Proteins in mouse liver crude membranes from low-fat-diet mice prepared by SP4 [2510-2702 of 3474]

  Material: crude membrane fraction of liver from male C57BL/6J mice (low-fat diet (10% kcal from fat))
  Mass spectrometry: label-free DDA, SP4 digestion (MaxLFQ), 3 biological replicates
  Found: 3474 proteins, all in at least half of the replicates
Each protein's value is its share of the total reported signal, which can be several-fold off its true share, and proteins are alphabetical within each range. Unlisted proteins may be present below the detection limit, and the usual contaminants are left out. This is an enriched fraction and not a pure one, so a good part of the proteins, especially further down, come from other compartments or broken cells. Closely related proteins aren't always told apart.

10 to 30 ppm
Mitochondrial potassium channel ATP-binding subunit (Abcb8); ATP-binding cassette sub-family F member 2 (Abcf2); Peroxisomal acyl-coenzyme A oxidase 3 (Acox3); Adhesion G protein-coupled receptor F5 (Adgrf5); ADP-dependent glucokinase (Adpgk); Ferroptosis suppressor protein 1 (Aifm2); Fructose-bisphosphate aldolase C (Aldoc); Acidic leucine-rich nuclear phosphoprotein 32 family member E (Anp32e); AP-1 complex subunit sigma-1A (Ap1s1); Aquaporin-9 (Aqp9); Arfaptin-1 (Arfip1); ADP-ribosylation factor-like protein 3 (Arl3); Beta-arrestin-1 (Arrb1); V-type proton ATPase 116 kDa subunit a 1 (Atp6v0a1); Ataxin-10 (Atxn10); BRISC and BRCA1-A complex member 1 (Babam1); Pre-mRNA-splicing factor SPF27 (Bcas2); BH3-interacting domain death agonist (Bid); Myc box-dependent-interacting protein 1 (Bin1); BCL2/adenovirus E1B 19 kDa protein-interacting protein 3-like (Bnip3l); Complement component C8 alpha chain (C8a).
Calcium-binding protein 39 (Cab39); Caspase-8 (Casp8); Calsequestrin-1 (Casq1); Calpastatin (Cast); Cytidine deaminase (Cda); Ceramide transfer protein (Cert1); Cholinephosphotransferase 1 (Chpt1); Chromatin target of PRMT1 protein (Chtop); Chloride channel CLIC-like protein 1 (Clcc1); Calponin-3 (Cnn3); Protein canopy homolog 3 (Cnpy3); Cytochrome c oxidase assembly factor 6 homolog (Coa6); Collagen alpha-1(XIV) chain (Col14a1); COMM domain-containing protein 9 (Commd9); Catechol O-methyltransferase domain-containing protein 1 (Comtd1); Heme A synthase COX15 (Cox15); Cytochrome c oxidase subunit 7A2-like, mitochondrial (Cox7a2l); Carboxypeptidase N subunit 2 (Cpn2); Tyrosine-protein kinase CSK (Csk); Cysteine and glycine-rich protein 1 (Csrp1); Procathepsin L (Ctsl).
Cullin-4A (Cul4a); 24-hydroxycholesterol 7-alpha-hydroxylase (Cyp39a1); DCN1-like protein 1 (Dcun1d1); DEP domain-containing mTOR-interacting protein (Deptor); Diacylglycerol O-acyltransferase 1 (Dgat1); DnaJ homolog subfamily B member 12 (Dnajb12); DnaJ homolog subfamily B member 4 (Dnajb4); Protein C-mannosyl-transferase DPY19L1 (Dpy19l1); D-aminoacyl-tRNA deacylase 1 (Dtd1); Eukaryotic translation initiation factor 1A (Eif1a); Translation initiation factor eIF2B subunit beta (Eif2b2); Eukaryotic translation initiation factor 4 gamma 2 (Eif4g2); ER membrane protein complex subunit 3 (Emc3); Ectonucleotide pyrophosphatase/phosphodiesterase family member 3 (Enpp3); Band 4.1-like protein 1 (Epb41l1); Band 4.1-like protein 5 (Epb41l5); Protein Noxp20 (Fam114a1); Protein FAM98B (Fam98b); Bis(5'-adenosyl)-triphosphatase (Fhit); FAD synthase (Flad1); Protein flightless-1 homolog (Flii).
GTPase-activating protein and VPS9 domain-containing protein 1 (Gapvd1); H/ACA ribonucleoprotein complex subunit 1 (Gar1); Glutamine--fructose-6-phosphate aminotransferase [isomerizing] 1 (Gfpt1); Glucosamine-6-phosphate deaminase 1 (Gnpda1); Intracellular hyaluronan-binding protein 4 (Habp4); Host cell factor 1 (Hcfc1); E3 ubiquitin-protein ligase HECTD3 (Hectd3); 3'-5' exoribonuclease HELZ2 (Helz2); Heat shock 70 kDa protein 13 (Hspa13); Heat shock 70 kDa protein 4L (Hspa4l); Intercellular adhesion molecule 1 (Icam1); Integrator complex subunit 3 (Ints3); Ras GTPase-activating-like protein IQGAP1 (Iqgap1); Isochorismatase domain-containing protein 2B (Isoc2b); Integrin beta-2 (Itgb2); Kinesin-like protein KIF13A (Kif13a); Kinesin light chain 4 (Klc4); Delta(14)-sterol reductase LBR (Lbr); Phosphatidylcholine-sterol acyltransferase (Lcat); U6 snRNA-associated Sm-like protein LSm7 (Lsm7); Lanosterol synthase (Lss).
Dual specificity mitogen-activated protein kinase kinase 3 (Map2k3); Dual specificity mitogen-activated protein kinase kinase 4 (Map2k4); LRP chaperone MESD (Mesd); Methylmalonic aciduria type A homolog, mitochondrial (Mmaa); Molybdenum cofactor sulfurase (Mocos); Molybdopterin synthase sulfur carrier subunit (Mocs2); Large ribosomal subunit protein mL51 (Mrpl51); Large ribosomal subunit protein mL54 (Mrpl54); Protein MTSS 1 (Mtss1); Myosin-7 (Myh7); Myosin light chain kinase, smooth muscle (Mylk); Unconventional myosin-Id (Myo1d); N-alpha-acetyltransferase 25, NatB auxiliary subunit (Naa25); Glutamine-dependent NAD(+) synthetase (Nadsyn1); N-acetylglutamate synthase, mitochondrial (Nags); N-acylneuraminate-9-phosphatase (Nanp); H/ACA ribonucleoprotein complex subunit 2 (Nhp2); NIF3-like protein 1 (Nif3l1); Protein NipSnap homolog 2 (Nipsnap2); H/ACA ribonucleoprotein complex subunit 3 (Nop10); Bis(5'-nucleosyl)-tetraphosphatase [asymmetrical] (Nudt2).
ADP-sugar pyrophosphatase (Nudt5); ORM1-like protein 2 (Ormdl2); Oxysterol-binding protein-related protein 9 (Osbpl9); Ig kappa chain V-III region PC 2880/PC 1229 (P01654); Ig heavy chain V-III region A4 (P01796); P2X purinoceptor 4 (P2rx4); Presenilin-associated rhomboid-like protein, mitochondrial (Parl); Protein-L-isoaspartate O-methyltransferase domain-containing protein 1 (Pcmtd1); PEST proteolytic signal-containing nuclear protein (Pcnp); Pyridoxal-dependent decarboxylase domain-containing protein 1 (Pdxdc1); Phosphopentomutase (Pgm2); Peptidyl-prolyl cis-trans isomerase NIMA-interacting 4 (Pin4); Serine/threonine-protein kinase N1 (Pkn1); Lysosomal phospholipase A and acyltransferase (Pla2g15); 85/88 kDa calcium-independent phospholipase A2 (Pla2g6); Protein phosphatase 1G (Ppm1g); Prolyl-tRNA synthetase associated domain-containing protein 1 (Prorsd1); Proteasome activator complex subunit 4 (Psme4); Prostaglandin G/H synthase 1 (Ptgs1); Serine/threonine-protein phosphatase 2A activator (Ptpa); Uncharacterized protein C2orf72 homolog (Q9CYS6).
Ras-related protein Rab-32 (Rab32); Ras-related protein Rab-5A (Rab5a); Prenylated Rab acceptor protein 1 (Rabac1); E3 SUMO-protein ligase RanBP2 (Ranbp2); Histone-binding protein RBBP7 (Rbbp7); RNA-binding protein 47 (Rbm47); RNA-binding motif protein, X chromosome (Rbmx); E3 ubiquitin-protein ligase RBX1 (Rbx1); E3 ubiquitin-protein ligase RNF114 (Rnf114); Protein S100-A11 (S100a11); Scaffold attachment factor B1 (Safb); Serine--tRNA ligase, mitochondrial (Sars2); Succinate dehydrogenase assembly factor 2, mitochondrial (Sdhaf2); Protein transport protein Sec16B (Sec16b); Selenoprotein P (Selenop); Alpha-2-antiplasmin (Serpinf2); Splicing factor 1 (Sf1); Splicing factor 3A subunit 3 (Sf3a3); Shootin-1 (Shtn1); NAD-dependent protein deacetylase sirtuin-2 (Sirt2); NAD-dependent protein deacetylase sirtuin-3 (Sirt3).
Solute carrier family 25 member 16 (Slc25a16); Sphingomyelin phosphodiesterase 2 (Smpd2); Cyclic GMP-AMP phosphodiesterase SMPDL3A (Smpdl3a); U2 small nuclear ribonucleoprotein A' (Snrpa1); Alpha-1-syntrophin (Snta1); Extracellular superoxide dismutase [Cu-Zn] (Sod3); Sorbin and SH3 domain-containing protein 1 (Sorbs1); Vinexin (Sorbs3); Sphingosine kinase 2 (Sphk2); Serine/arginine repetitive matrix protein 1 (Srrm1); Sulfiredoxin-1 (Srxn1); Signal transducer and activator of transcription 5B (Stat5b); Stromal interaction molecule 1 (Stim1); Syntaxin-18 (Stx18); Syntaxin-binding protein 3 (Stxbp3); Sulfotransferase 1B1 (Sult1b1); Transgelin (Tagln); Serine/threonine-protein kinase TAO3 (Taok3); Antigen peptide transporter 1 (Tap1); Tyrosine aminotransferase (Tat); Transcription elongation regulator 1 (Tcerg1).
Trans-Golgi network integral membrane protein 1 (Tgoln1); Mitochondrial import inner membrane translocase subunit Tim21 (Timm21); Protein disulfide-isomerase TMX3 (Tmx3); Thioredoxin-related transmembrane protein 4 (Tmx4); Nucleoprotein TPR (Tpr); Multifunctional methyltransferase subunit TRM112-like protein (Trmt112); Tetraspanin-4 (Tspan4); Tetratricopeptide repeat protein 7A (Ttc7a); Thioredoxin domain-containing protein 15 (Txndc15); UDP-N-acetylhexosamine pyrophosphorylase (Uap1); NEDD8-activating enzyme E1 catalytic subunit (Uba3); Ubiquitin-like modifier-activating enzyme 5 (Uba5); Ubiquitin-conjugating enzyme E2 Z (Ube2z); Ubiquitin conjugation factor E4 B (Ube4b); Ufm1-specific protease 2 (Ufsp2); Ubiquitin carboxyl-terminal hydrolase 15 (Usp15); Protein VAC14 homolog (Vac14); Vacuolar protein sorting-associated protein 26B (Vps26b); Exportin-1 (Xpo1); Tyrosine--tRNA ligase, mitochondrial (Yars2); Synaptobrevin homolog YKT6 (Ykt6).
ATP-dependent zinc metalloprotease YME1L1 (Yme1l1); Protein archease (Zbtb8os); Zinc finger CCCH domain-containing protein 15 (Zc3h15); Zinc finger RNA-binding protein (Zfr).